**Prostaglandin G/H synthase 2 (Ptgs2) in Rattus norvegicus [P35355]**

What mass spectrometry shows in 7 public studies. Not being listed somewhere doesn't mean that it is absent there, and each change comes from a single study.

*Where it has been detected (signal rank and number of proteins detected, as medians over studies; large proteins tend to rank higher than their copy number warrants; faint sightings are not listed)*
cardiomyocytes — no. 1400 of 4000 (1 study)
frontal cortex — no. 3400 of 6700 (1 study)
hippocampus — no. 4100 of 8900 (2 studies, 3900 to 4300)

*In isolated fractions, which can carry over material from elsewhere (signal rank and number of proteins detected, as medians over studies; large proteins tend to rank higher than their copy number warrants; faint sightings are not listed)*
L6 myoblasts, membranes — no. 1100 of 6200 (1 study)

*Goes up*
angiotumoroids of primary rat breast tumor cells co-cultured with adipose-derived microvascular fragments in low-attachment culture vs spheroids of primary rat breast tumor cells grown in low-attachment culture; angiotumoroid (tumor cells plus microvascular fragments) vs tumor cell spheroid: 23× (n=4)
angiotumoroids of primary rat breast tumor cells co-cultured with adipose-derived microvascular fragments in low-attachment culture vs spheroids of rat adipose-derived microvascular fragments grown in low-attachment culture; angiotumoroid (tumor cells plus microvascular fragments) vs microvascular fragment spheroid: 7.2× (n=4)

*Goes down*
membrane-enriched fraction of rat L6 myoblast cell line differentiated into myotubes; 7-day myotubes vs undifferentiated myoblasts: 1.4× (n=3)
primary liver sinusoidal endothelial cells from male Sprague Dawley rats, cultured on collagen; dexamethasone vs untreated, both at 24 h: 1.7× (n=3)
primary liver sinusoidal endothelial cells from male Sprague Dawley rats, cultured on collagen; dexamethasone plus IL-1β vs IL-1β alone, at 24 h: 1.4× (n=3)